**Homo sapiens Vacuolar protein sorting-associated protein 37D (VPS37D) [Q86XT2]**

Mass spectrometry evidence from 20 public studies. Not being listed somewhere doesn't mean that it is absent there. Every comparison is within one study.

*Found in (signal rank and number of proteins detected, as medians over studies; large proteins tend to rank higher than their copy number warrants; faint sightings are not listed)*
urine: rank 970 of 2100 (2 studies, 930 to 1000)
iPSC-derived dopaminergic neurons: rank 4500 of 8800 (1 study)

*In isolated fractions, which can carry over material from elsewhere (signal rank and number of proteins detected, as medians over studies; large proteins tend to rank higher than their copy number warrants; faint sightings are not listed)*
urine, extracellular vesicles: rank 250 of 1600 (6 studies, 83 to 440)
amniotic fluid, extracellular vesicles: rank 1000 of 4100 (2 studies, 790 to 1200)
HEK293T cells, extracellular vesicles: rank 1200 of 4200 (1 study)

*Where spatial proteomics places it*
plasma membrane (UniProt gives late endosome membrane): iNeurons

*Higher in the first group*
extracellular vesicles isolated from human amniotic fluid; term vs second trimester gestation: 2.4-fold (n=6)
10-week cortical organoids differentiated from human induced pluripotent stem cells vs human induced pluripotent stem cells (UCLiOO017-A-1 line); cortical organoids (IDMA medium) vs undifferentiated iPSCs: quantified only in IDMA organoid (n=3)
human hiPSC-derived Ngn2-induced neurons vs human hiPSCs; Ngn2-induced neurons (18 days) vs hiPSCs: 5.4-fold (n=2)
H9 human embryonic stem cells differentiating into induced neurons by NGN2 induction; day 2 vs day 0 of neuronal differentiation: 2.6-fold (n=2)
H9 human embryonic stem cells differentiating into induced neurons by NGN2 induction; day 4 vs day 0 of neuronal differentiation: 2.5-fold (n=2)
H9 human embryonic stem cells differentiating into induced neurons by NGN2 induction; day 6 vs day 0 of neuronal differentiation: 2.2-fold (n=2)
H9 human embryonic stem cells differentiating into induced neurons by NGN2 induction; day 8 vs day 0 of neuronal differentiation: 2.3-fold (n=2); this study has 2 more such comparisons
human KOLF2.1J iPSCs differentiated into neurons in culture; day 3 of neuronal differentiation vs undifferentiated iPSCs: 2-fold (n=5)
human KOLF2.1J iPSCs differentiated into neurons in culture; day 7 of neuronal differentiation vs undifferentiated iPSCs: 3.6-fold (n=5)
human KOLF2.1J iPSCs differentiated into neurons in culture; day 10 of neuronal differentiation vs undifferentiated iPSCs: 9.1-fold (n=5)
human KOLF2.1J iPSCs differentiated into neurons in culture; day 14 of neuronal differentiation vs undifferentiated iPSCs: 15-fold (n=5); this study has 2 more such comparisons
in vitro differentiated human SGBS adipocytes; 10 µM TCBPA vs DMSO (4 days): 3.2-fold (n=4)
human SH-SY5Y neuroblastoma cells; differentiation for 10 days vs undifferentiated, wild type: 1.7-fold (n=3)
intact dorsal forebrain-enriched telencephalic organoids grown from human H9 embryonic stem cells; day 60 vs day 40: 1.3-fold (n=3)
intact dorsal forebrain-enriched telencephalic organoids grown from human H9 embryonic stem cells; day 90 vs day 60: 1.3-fold (n=3)